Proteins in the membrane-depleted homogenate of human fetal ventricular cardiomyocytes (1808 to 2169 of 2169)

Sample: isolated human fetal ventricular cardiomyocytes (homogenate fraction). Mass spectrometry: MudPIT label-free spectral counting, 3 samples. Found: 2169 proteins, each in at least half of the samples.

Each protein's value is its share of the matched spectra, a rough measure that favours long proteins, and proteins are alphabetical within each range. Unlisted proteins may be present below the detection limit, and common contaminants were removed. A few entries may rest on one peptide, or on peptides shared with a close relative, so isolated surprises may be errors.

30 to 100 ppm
gene,accession,protein
AAR2,Q9Y312,Protein AAR2 homolog
ABI1,Q8IZP0,Abl interactor 1
ACBD3,Q9H3P7,Golgi resident protein GCP60
ACOT7,O00154,Cytosolic acyl coenzyme A thioester hydrolase
ACOX1,Q15067,Peroxisomal acyl-coenzyme A oxidase 1
ACOX3,O15254,Peroxisomal acyl-coenzyme A oxidase 3
ACSS2,Q9NR19,"Acetyl-coenzyme A synthetase, cytoplasmic"
ACY1,Q03154,Aminoacylase-1
ADARB1,P78563,Double-stranded RNA-specific editase 1
ADCY6,O43306,Adenylate cyclase type 6
ADHFE1,Q8IWW8,"Hydroxyacid-oxoacid transhydrogenase, mitochondrial"
ADPRS,Q9NX46,ADP-ribosylhydrolase ARH3
ADSS2,P30520,Adenylosuccinate synthetase isozyme 2
AFAP1L2,Q8N4X5,Actin filament-associated protein 1-like 2
ALDH1A2,O94788,Retinal dehydrogenase 2
ALG6,Q9Y672,"Dolichyl pyrophosphate Man9GlcNAc2 alpha-1,3-glucosyltransferase"
AMPD2,Q01433,AMP deaminase 2
ANXA7,P20073,Annexin A7
API5,Q9BZZ5,Apoptosis inhibitor 5
APPL1,Q9UKG1,DCC-interacting protein 13-alpha
AQR,O60306,RNA helicase aquarius
ARCN1,P48444,Coatomer subunit delta
ARHGAP31,Q2M1Z3,Rho GTPase-activating protein 31
ARHGEF10,O15013,Rho guanine nucleotide exchange factor 10
ARHGEF12,Q9NZN5,Rho guanine nucleotide exchange factor 12
ARL3,P36405,ADP-ribosylation factor-like protein 3
ARMCX2,Q7L311,Armadillo repeat-containing X-linked protein 2
ARRB1,P49407,Beta-arrestin-1
ASPSCR1,Q9BZE9,Tether containing UBX domain for GLUT4
ATE1,O95260,Arginyl-tRNA--protein transferase 1
ATP1B3,P54709,Sodium/potassium-transporting ATPase subunit beta-3
ATP6V1H,Q9UI12,V-type proton ATPase subunit H
ATPAF1,Q5TC12,ATP synthase mitochondrial F1 complex assembly factor 1
ATXN2,Q99700,Ataxin-2
ATXN2L,Q8WWM7,Ataxin-2-like protein
BABAM2,Q9NXR7,BRISC and BRCA1-A complex member 2
BAZ1B,Q9UIG0,Tyrosine-protein kinase BAZ1B
BCL2L13,Q9BXK5,Bcl-2-like protein 13
BRIX1,Q8TDN6,Ribosome biogenesis protein BRX1 homolog
C3,P01024,Complement C3
CAB39,Q9Y376,Calcium-binding protein 39
CACYBP,Q9HB71,Calcyclin-binding protein
CARS1,P49589,"Cysteine--tRNA ligase, cytoplasmic"
CDC5L,Q99459,Cell division cycle 5-like protein
CDK2,P24941,Cyclin-dependent kinase 2
CELF2,O95319,CUGBP Elav-like family member 2
CEP170,Q5SW79,Centrosomal protein of 170 kDa
CERT1,Q9Y5P4,Ceramide transfer protein
CHAMP1,Q96JM3,Chromosome alignment-maintaining phosphoprotein 1
CHDH,Q8NE62,"Choline dehydrogenase, mitochondrial"
CHN1,P15882,N-chimaerin
CIAO1,O76071,Probable cytosolic iron-sulfur protein assembly protein CIAO1
CIAO2B,Q9Y3D0,Cytosolic iron-sulfur assembly component 2B
CIAO3,Q9H6Q4,Cytosolic iron-sulfur assembly component 3
CIAPIN1,Q6FI81,Anamorsin
CLASP1,Q7Z460,CLIP-associating protein 1
CLYBL,Q8N0X4,"Citramalyl-CoA lyase, mitochondrial"
CMAS,Q8NFW8,N-acylneuraminate cytidylyltransferase
COL4A1,P02462,Collagen alpha-1(IV) chain
COMMD4,Q9H0A8,COMM domain-containing protein 4
COPS7A,Q9UBW8,COP9 signalosome complex subunit 7a
COPS7B,Q9H9Q2,COP9 signalosome complex subunit 7b
COQ6,Q9Y2Z9,"Ubiquinone biosynthesis monooxygenase COQ6, mitochondrial"
CORO1A,P31146,Coronin-1A
CORO1B,Q9BR76,Coronin-1B
COX20,Q5RI15,"Cytochrome c oxidase assembly protein COX20, mitochondrial"
CPSF2,Q9P2I0,Cleavage and polyadenylation specificity factor subunit 2
CPSF3,Q9UKF6,Cleavage and polyadenylation specificity factor subunit 3
CREBBP,Q92793,CREB-binding protein
CRYL1,Q9Y2S2,Lambda-crystallin homolog
CRYM,Q14894,Ketimine reductase mu-crystallin
CSDE1,O75534,Cold shock domain-containing protein E1
CSK,P41240,Tyrosine-protein kinase CSK
CSNK1A1,P48729,Casein kinase I isoform alpha
CSNK2A2,P19784,Casein kinase II subunit alpha'
CSTF3,Q12996,Cleavage stimulation factor subunit 3
CWF19L1,Q69YN2,CWF19-like protein 1
CYP20A1,Q6UW02,Cytochrome P450 20A1
CYRIB,Q9NUQ9,CYFIP-related Rac1 interactor B
DCTN3,O75935,Dynactin subunit 3
DFFA,O00273,DNA fragmentation factor subunit alpha
DHX16,O60231,Pre-mRNA-splicing factor ATP-dependent RNA helicase DHX16
DHX30,Q7L2E3,ATP-dependent RNA helicase DHX30
DNM3,Q9UQ16,Dynamin-3
DNMT1,P26358,DNA (cytosine-5)-methyltransferase 1
DOCK1,Q14185,Dedicator of cytokinesis protein 1
DOCK7,Q96N67,Dedicator of cytokinesis protein 7
DPM1,O60762,Dolichol-phosphate mannosyltransferase subunit 1
DST,Q03001,Dystonin
DVL2,O14641,Segment polarity protein dishevelled homolog DVL-2
DYNLL1,P63167,"Dynein light chain 1, cytoplasmic"
ECE1,P42892,Endothelin-converting enzyme 1
EIF1,P41567,Eukaryotic translation initiation factor 1
EIF2AK2,P19525,"Interferon-induced, double-stranded RNA-activated protein kinase"
EIF6,P56537,Eukaryotic translation initiation factor 6
EML1,O00423,Echinoderm microtubule-associated protein-like 1
EML3,Q32P44,Echinoderm microtubule-associated protein-like 3
EPM2A,O95278,Laforin
EPS15L1,Q9UBC2,Epidermal growth factor receptor substrate 15-like 1
ETF1,P62495,Eukaryotic peptide chain release factor subunit 1
F13A1,P00488,Coagulation factor XIII A chain
FAF2,Q96CS3,FAS-associated factor 2
FAM114A1,Q8IWE2,Protein NOXP20
FAM114A2,Q9NRY5,Protein FAM114A2
FAM210A,Q96ND0,Protein FAM210A
FDX2,Q6P4F2,"Ferredoxin-2, mitochondrial"
FERMT1,Q9BQL6,Fermitin family homolog 1
FHL3,Q13643,Four and a half LIM domains protein 3
FKBP5,Q13451,Peptidyl-prolyl cis-trans isomerase FKBP5
FLOT2,Q14254,Flotillin-2
FUT11,Q495W5,GDP-fucose protein O-fucosyltransferase 4
G6PD,P11413,Glucose-6-phosphate 1-dehydrogenase
GAB1,Q13480,GRB2-associated-binding protein 1
GALM,Q96C23,Galactose mutarotase
GALT,P07902,Galactose-1-phosphate uridylyltransferase
GAPVD1,Q14C86,GTPase-activating protein and VPS9 domain-containing protein 1
GIMAP1,Q8WWP7,GTPase IMAP family member 1
GM2A,P17900,Ganglioside GM2 activator
GMFB,P60983,Glia maturation factor beta
GMPPB,Q9Y5P6,Mannose-1-phosphate guanylyltransferase catalytic subunit beta
GRPEL1,Q9HAV7,"GrpE protein homolog 1, mitochondrial"
GSK3A,P49840,Glycogen synthase kinase-3 alpha
GSK3B,P49841,Glycogen synthase kinase-3 beta
GTF2H4,Q92759,General transcription factor IIH subunit 4
GTF3C2,Q8WUA4,General transcription factor 3C polypeptide 2
GUCY1A2,P33402,Guanylate cyclase soluble subunit alpha-2
HACD3,Q9P035,Very-long-chain (3R)-3-hydroxyacyl-CoA dehydratase 3
HARS1,P12081,"Histidine--tRNA ligase, cytoplasmic"
HDGFL3,Q9Y3E1,Hepatoma-derived growth factor-related protein 3
HEBP2,Q9Y5Z4,Heme-binding protein 2
HECTD1,Q9ULT8,E3 ubiquitin-protein ligase HECTD1
HERC4,Q5GLZ8,Probable E3 ubiquitin-protein ligase HERC4
HEXB,P07686,Beta-hexosaminidase subunit beta
HIP1,O00291,Huntingtin-interacting protein 1
HIP1R,O75146,Huntingtin-interacting protein 1-related protein
HMBOX1,Q6NT76,Homeobox-containing protein 1
HMBS,P08397,Porphobilinogen deaminase
HPF1,Q9NWY4,Histone PARylation factor 1
HPRT1,P00492,Hypoxanthine-guanine phosphoribosyltransferase
HSD17B12,Q53GQ0,Very-long-chain 3-oxoacyl-CoA reductase
HSD17B8,Q92506,(3R)-3-hydroxyacyl-CoA dehydrogenase
HSPA4L,O95757,Heat shock 70 kDa protein 4L
IAH1,Q2TAA2,Isoamyl acetate-hydrolyzing esterase 1 homolog
IGLL5,B9A064,Immunoglobulin lambda-like polypeptide 5
ILKAP,Q9H0C8,Integrin-linked kinase-associated serine/threonine phosphatase 2C
INF2,Q27J81,Inverted formin-2
IPO4,Q8TEX9,Importin-4
IRF2BP1,Q8IU81,Interferon regulatory factor 2-binding protein 1
IRF3,Q14653,Interferon regulatory factor 3
IRGQ,Q8WZA9,Immunity-related GTPase family Q protein
ITGA5,P08648,Integrin alpha-5
ITPR3,Q14573,"Inositol 1,4,5-trisphosphate-gated calcium channel ITPR3"
ITPRIP,Q8IWB1,"Inositol 1,4,5-trisphosphate receptor-interacting protein"
KANK3,Q6NY19,KN motif and ankyrin repeat domain-containing protein 3
KDM1A,O60341,Lysine-specific histone demethylase 1A
KIF13B,Q9NQT8,Kinesin-like protein KIF13B
KIF21A,Q7Z4S6,Kinesin-like protein KIF21A
KLHL41,O60662,Kelch-like protein 41
LAMA5,O15230,Laminin subunit alpha-5
LAMB2,P55268,Laminin subunit beta-2
LARP1,Q6PKG0,La-related protein 1
LARS2,Q15031,"Leucine--tRNA ligase, mitochondrial"
LCLAT1,Q6UWP7,Lysocardiolipin acyltransferase 1
LIG1,P18858,DNA ligase 1
LMAN2L,Q9H0V9,VIP36-like protein
LMCD1,Q9NZU5,LIM and cysteine-rich domains protein 1
LRBA,P50851,Lipopolysaccharide-responsive and beige-like anchor protein
LRRC10,Q5BKY1,Leucine-rich repeat-containing protein 10
MAN2A1,Q16706,Alpha-mannosidase 2
MAPK9,P45984,Mitogen-activated protein kinase 9
MAPKAPK2,P49137,MAP kinase-activated protein kinase 2
MAPRE2,Q15555,Microtubule-associated protein RP/EB family member 2
MAPRE3,Q9UPY8,Microtubule-associated protein RP/EB family member 3
MCF2L,O15068,Guanine nucleotide exchange factor DBS
ME1,P48163,NADP-dependent malic enzyme
MESD,Q14696,LRP chaperone MESD
MGMT,P16455,Methylated-DNA--protein-cysteine methyltransferase
MON2,Q7Z3U7,Protein MON2 homolog
MPRIP,Q6WCQ1,Myosin phosphatase Rho-interacting protein
MRI1,Q9BV20,Methylthioribose-1-phosphate isomerase
MRPL13,Q9BYD1,Large ribosomal subunit protein uL13m
MRPL3,P09001,Large ribosomal subunit protein uL3m
MRPL37,Q9BZE1,Large ribosomal subunit protein mL37
MRPS34,P82930,Small ribosomal subunit protein mS34
MSRA,Q9UJ68,Mitochondrial peptide methionine sulfoxide reductase
MTMR2,Q13614,"Phosphatidylinositol-3,5-bisphosphate 3-phosphatase MTMR2"
MTMR6,Q9Y217,"Phosphatidylinositol-3,5-bisphosphate 3-phosphatase MTMR6"
MTMR9,Q96QG7,Myotubularin-related protein 9
MTR,Q99707,Methionine synthase
MYO1E,Q12965,Unconventional myosin-Ie
MYO6,Q9UM54,Unconventional myosin-VI
MYO9B,Q13459,Unconventional myosin-IXb
MYPN,Q86TC9,Myopalladin
NADK2,Q4G0N4,"NAD kinase 2, mitochondrial"
NAT10,Q9H0A0,RNA cytidine acetyltransferase
NAXD,Q8IW45,ATP-dependent (S)-NAD(P)H-hydrate dehydratase
NBEA,Q8NFP9,Neurobeachin
NCLN,Q969V3,BOS complex subunit NCLN
NDUFA5,Q16718,NADH dehydrogenase [ubiquinone] 1 alpha subcomplex subunit 5
NDUFAF4,Q9P032,NADH dehydrogenase [ubiquinone] 1 alpha subcomplex assembly factor 4
NDUFS8,O00217,"NADH dehydrogenase [ubiquinone] iron-sulfur protein 8, mitochondrial"
NEK7,Q8TDX7,Serine/threonine-protein kinase Nek7
NIT1,Q86X76,Deaminated glutathione amidase
NRDC,O43847,Nardilysin
NRM,Q8IXM6,Nurim
NUDCD1,Q96RS6,NudC domain-containing protein 1
NUDT2,P50583,Bis(5'-nucleosyl)-tetraphosphatase [asymmetrical]
NUDT3,O95989,Diphosphoinositol polyphosphate phosphohydrolase 1
NUDT9,Q9BW91,"ADP-ribose pyrophosphatase, mitochondrial"
NUP188,Q5SRE5,Nucleoporin NUP188
NUP43,Q8NFH3,Nucleoporin Nup43
OGFR,Q9NZT2,Opioid growth factor receptor
OSBPL11,Q9BXB4,Oxysterol-binding protein-related protein 11
OSBPL8,Q9BZF1,Oxysterol-binding protein-related protein 8
OSGEPL1,Q9H4B0,"tRNA N6-adenosine threonylcarbamoyltransferase, mitochondrial"
OTUD6B,Q8N6M0,Deubiquitinase OTUD6B
PABPN1,Q86U42,Polyadenylate-binding protein 2
PARVB,Q9HBI1,Beta-parvin
PBXIP1,Q96AQ6,Pre-B-cell leukemia transcription factor-interacting protein 1
PCIF1,Q9H4Z3,mRNA (2'-O-methyladenosine-N(6)-)-methyltransferase
PCYT2,Q99447,Ethanolamine-phosphate cytidylyltransferase
PDCD11,Q14690,Protein RRP5 homolog
PDCD5,O14737,Programmed cell death protein 5
PDLIM7,Q9NR12,PDZ and LIM domain protein 7
PDPR,Q8NCN5,"Pyruvate dehydrogenase phosphatase regulatory subunit, mitochondrial"
PDS5A,Q29RF7,Sister chromatid cohesion protein PDS5 homolog A
PDZD11,Q5EBL8,PDZ domain-containing protein 11
PGRMC2,O15173,Membrane-associated progesterone receptor component 2
PIGS,Q96S52,GPI-anchor transamidase component PIGS
PIGT,Q969N2,GPI-anchor transamidase component PIGT
PIN1,Q13526,Peptidyl-prolyl cis-trans isomerase NIMA-interacting 1
PIP4K2B,P78356,Phosphatidylinositol 5-phosphate 4-kinase type-2 beta
PITPNA,Q00169,Phosphatidylinositol transfer protein alpha isoform
PITPNB,P48739,Phosphatidylinositol transfer protein beta isoform
PLAA,Q9Y263,Phospholipase A-2-activating protein
PLCB1,Q9NQ66,"1-phosphatidylinositol 4,5-bisphosphate phosphodiesterase beta-1"
PLCG1,P19174,"1-phosphatidylinositol 4,5-bisphosphate phosphodiesterase gamma-1"
PLOD2,O00469,"Procollagen-lysine,2-oxoglutarate 5-dioxygenase 2"
PLXNB2,O15031,Plexin-B2
PMVK,Q15126,Phosphomevalonate kinase
PNKP,Q96T60,Bifunctional polynucleotide phosphatase/kinase
PNN,Q9H307,Pinin
PNPO,Q9NVS9,Pyridoxine-5'-phosphate oxidase
POFUT2,Q9Y2G5,GDP-fucose protein O-fucosyltransferase 2
POLD1,P28340,DNA polymerase delta catalytic subunit
POLDIP2,Q9Y2S7,Polymerase delta-interacting protein 2
PPAT,Q06203,Amidophosphoribosyltransferase
PPP3CB,P16298,Serine/threonine-protein phosphatase 2B catalytic subunit beta isoform
PPP6C,O00743,Serine/threonine-protein phosphatase 6 catalytic subunit
PRKAG1,P54619,5'-AMP-activated protein kinase subunit gamma-1
PRKD2,Q9BZL6,Serine/threonine-protein kinase D2
PRKG1,Q13976,cGMP-dependent protein kinase 1
PRPF31,Q8WWY3,U4/U6 small nuclear ribonucleoprotein Prp31
PRRC1,Q96M27,Protein PRRC1
PRUNE2,Q8WUY3,Protein prune homolog 2
PSAP,P07602,Prosaposin
PSMA4,P25789,Proteasome subunit alpha type-4
PSMA5,P28066,Proteasome subunit alpha type-5
PSMB3,P49720,Proteasome subunit beta type-3
PSMD12,O00232,26S proteasome non-ATPase regulatory subunit 12
PTCD3,Q96EY7,Small ribosomal subunit protein mS39
PUDP,Q08623,Pseudouridine-5'-phosphatase
RAB5B,P61020,Ras-related protein Rab-5B
RABGAP1L,Q5R372,Rab GTPase-activating protein 1-like
RALA,P11233,Ras-related protein Ral-A
RASA1,P20936,Ras GTPase-activating protein 1
RB1,P06400,Retinoblastoma-associated protein
RFC3,P40938,Replication factor C subunit 3
RHOT1,Q8IXI2,Mitochondrial Rho GTPase 1
RHOT2,Q8IXI1,Mitochondrial Rho GTPase 2
RIF1,Q5UIP0,Telomere-associated protein RIF1
RIPOR1,Q6ZS17,Rho family-interacting cell polarization regulator 1
RNF2,Q99496,E3 ubiquitin-protein ligase RING2
RPA2,P15927,Replication protein A 32 kDa subunit
RPA3,P35244,Replication protein A 14 kDa subunit
RPRD1B,Q9NQG5,Regulation of nuclear pre-mRNA domain-containing protein 1B
RPS20,P60866,Small ribosomal subunit protein uS10
RRM1,P23921,Ribonucleoside-diphosphate reductase large subunit
SAFB,Q15424,Scaffold attachment factor B1
SAR1B,Q9Y6B6,Small COPII coat GTPase SAR1B
SBF1,O95248,Myotubularin-related protein 5
SCLY,Q96I15,Selenocysteine lyase
SCRN1,Q12765,Secernin-1
SCYL2,Q6P3W7,SCY1-like protein 2
SEC13,P55735,Protein SEC13 homolog
SEC23IP,Q9Y6Y8,SEC23-interacting protein
SEH1L,Q96EE3,Nucleoporin SEH1
SEPTIN6,Q14141,Septin-6
SERPINA3,P01011,Alpha-1-antichymotrypsin
SGPL1,O95470,Sphingosine-1-phosphate lyase 1
SGSH,P51688,N-sulphoglucosamine sulphohydrolase
SH3GLB1,Q9Y371,Endophilin-B1
SH3GLB2,Q9NR46,Endophilin-B2
SLC27A1,Q6PCB7,Long-chain fatty acid transport protein 1
SLC44A2,Q8IWA5,Choline transporter-like protein 2
SMU1,Q2TAY7,WD40 repeat-containing protein SMU1
SNAP91,O60641,Clathrin coat assembly protein AP180
SNTB1,Q13884,Beta-1-syntrophin
SRBD1,Q8N5C6,S1 RNA-binding domain-containing protein 1
SRM,P19623,Spermidine synthase
SRPK2,P78362,SRSF protein kinase 2
SRRM1,Q8IYB3,Serine/arginine repetitive matrix protein 1
STAMBP,O95630,STAM-binding protein
STK38L,Q9Y2H1,Serine/threonine-protein kinase 38-like
STT3A,P46977,Dolichyl-diphosphooligosaccharide--protein glycosyltransferase subunit STT3A
STUB1,Q9UNE7,E3 ubiquitin-protein ligase CHIP
SUB1,P53999,Activated RNA polymerase II transcriptional coactivator p15
SUGT1,Q9Y2Z0,Protein SGT1 homolog
SUPT16H,Q9Y5B9,FACT complex subunit SPT16
SURF4,O15260,Surfeit locus protein 4
TAF5,Q15542,Transcription initiation factor TFIID subunit 5
TBL1X,O60907,F-box-like/WD repeat-containing protein TBL1X
TBRG4,Q969Z0,FAST kinase domain-containing protein 4
TERF2IP,Q9NYB0,Telomeric repeat-binding factor 2-interacting protein 1
TEX10,Q9NXF1,Testis-expressed protein 10
THOC2,Q8NI27,THO complex subunit 2
THOC6,Q86W42,THO complex subunit 6
TIMM44,O43615,Mitochondrial import inner membrane translocase subunit TIM44
TKFC,Q3LXA3,Triokinase/FMN cyclase
TM9SF3,Q9HD45,Transmembrane 9 superfamily member 3
TMED2,Q15363,Transmembrane emp24 domain-containing protein 2
TMED4,Q7Z7H5,Transmembrane emp24 domain-containing protein 4
TMPPE,Q6ZT21,Transmembrane protein with metallophosphoesterase domain
TMX3,Q96JJ7,Protein disulfide-isomerase TMX3
TOMM40,O96008,Mitochondrial import receptor subunit TOM40 homolog
TRAPPC11,Q7Z392,Trafficking protein particle complex subunit 11
TRAPPC4,Q9Y296,Trafficking protein particle complex subunit 4
TRAPPC8,Q9Y2L5,Trafficking protein particle complex subunit 8
TRIM47,Q96LD4,E3 ubiquitin-protein ligase TRIM47
TRIO,O75962,Triple functional domain protein
TRIP10,Q15642,Cdc42-interacting protein 4
TSG101,Q99816,Tumor susceptibility gene 101 protein
TSPO,P30536,Translocator protein
TUBGCP3,Q96CW5,Gamma-tubulin complex component 3
TWF1,Q12792,Twinfilin-1
TXN,P10599,Thioredoxin
U2SURP,O15042,U2 snRNP-associated SURP motif-containing protein
UACA,Q9BZF9,Uveal autoantigen with coiled-coil domains and ankyrin repeats
UAP1L1,Q3KQV9,UDP-N-acetylhexosamine pyrophosphorylase-like protein 1
UBE2I,P63279,SUMO-conjugating enzyme UBC9
UBFD1,O14562,Ubiquitin domain-containing protein UBFD1
UBR5,O95071,E3 ubiquitin-protein ligase UBR5
UFL1,O94874,E3 UFM1-protein ligase 1
USP39,Q53GS9,Ubiquitin carboxyl-terminal hydrolase 39
USP40,Q9NVE5,Ubiquitin carboxyl-terminal hydrolase 40
VPS13A,Q96RL7,Intermembrane lipid transfer protein VPS13A
VPS28,Q9UK41,Vacuolar protein sorting-associated protein 28 homolog
VPS51,Q9UID3,Vacuolar protein sorting-associated protein 51 homolog
VTA1,Q9NP79,Vacuolar protein sorting-associated protein VTA1 homolog
WDR12,Q9GZL7,Ribosome biogenesis protein WDR12
WDR18,Q9BV38,WD repeat-containing protein 18
WDR44,Q5JSH3,WD repeat-containing protein 44
WFS1,O76024,Wolframin
WNK1,Q9H4A3,Serine/threonine-protein kinase WNK1
YARS2,Q9Y2Z4,"Tyrosine--tRNA ligase, mitochondrial"
YES1,P07947,Tyrosine-protein kinase Yes
YTHDF3,Q7Z739,YTH domain-containing family protein 3
YY1,P25490,Transcriptional repressor protein YY1
ZC3HC1,Q86WB0,Zinc finger C3HC-type protein 1
ZMPSTE24,O75844,CAAX prenyl protease 1 homolog
ZMYM3,Q14202,Zinc finger MYM-type protein 3
ZNF22,P17026,Zinc finger protein 22